## Plasma eicosanoids in Pirc rats fed free EPA versus control diet

Male F344 Pirc rats, which carry an Apc mutation and develop intestinal tumours, were fed a diet containing 2% EPA as the free fatty acid or a control AIN-93G diet for 20 weeks. EPA is an omega-3 fatty acid. It competes with the omega-6 arachidonic acid for the cyclooxygenase, lipoxygenase and cytochrome P450 enzymes that produce eicosanoids. Plasma oxylipins were measured by targeted LC-MS/MS.

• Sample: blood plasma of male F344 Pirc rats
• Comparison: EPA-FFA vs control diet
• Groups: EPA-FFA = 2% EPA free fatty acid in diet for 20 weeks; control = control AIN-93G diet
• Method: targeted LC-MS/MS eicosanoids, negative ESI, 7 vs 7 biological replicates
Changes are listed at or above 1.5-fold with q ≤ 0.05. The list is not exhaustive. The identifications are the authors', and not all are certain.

Of 80 compounds tested, 28 were higher and 14 lower in “EPA-FFA” than in “control”.

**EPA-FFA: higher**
• PGE3 [39×]
• 8(9)-EpETE [23×]
• RvE2 [19×]
• 11(12)-EpETE [19×]
• LTB5 [18×]
• 9-HEPE [15×]
• 5-HEPE [15×]
• 12-HEPE [13×]
• 8-HEPE [11×]
• Lipoxin A5 [10×]
• 11-HEPE [9.4×]
• 14(15)-EpETE [8.8×]
• 15(S)-HEPE [8.6×]
• 18-HEPE [8.5×]
• Bicyclo-PGE2 [5.5×]
• Protectin D1 n-3 DPA [4.3×]
• Maresin 1 n-3 DPA [3.7×]
• 12(13)-EpOME [3.3×]
• PGJ2 [3.2×]
• Resolvin D6 [3×]
• 12-oxo-LTB4 [2.9×]
• 15-OxoETE [2.5×]
• 9(10)-EpOME [2.3×]
• 13,14-Dihydro-15-keto PGE2 [2.1×]
• 14-HDoHE [2×]
• Prostaglandin A2 [2×]
• 10-HDoHE [1.8×]
• 16-HDoHE [1.6×]

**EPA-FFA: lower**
• 13(S)-HOTrE(g) [4×]
• tetranor-12-HETE [3.5×]
• 20-HETE [3.3×]
• 12-HETE [2.8×]
• 5,6-DiHETrE [2.7×]
• 11,12-DiHETrE [2.6×]
• 8-HETE [2.5×]
• 15-HETE [2.5×]
• 8(S),15(S)-DiHETE [2.5×]
• 9-HETE [2.5×]
• 8,9-DiHETrE [2.3×]
• 11-HETE [2.2×]
• 5-OxoETE [2.1×]
• 14,15-DiHETrE [1.8×]

Products of EPA from all three enzyme routes rise, including PGE3, LTB5, the HEPEs, the EpETEs and RvE2. DPA-derived protectin D1 and maresin 1 rise too, consistent with EPA being elongated to DPA. Arachidonate-derived HETEs and the epoxide hydrolase products 5,6-, 8,9-, 11,12- and 14,15-DiHETrE fall, as expected when EPA displaces arachidonic acid as substrate.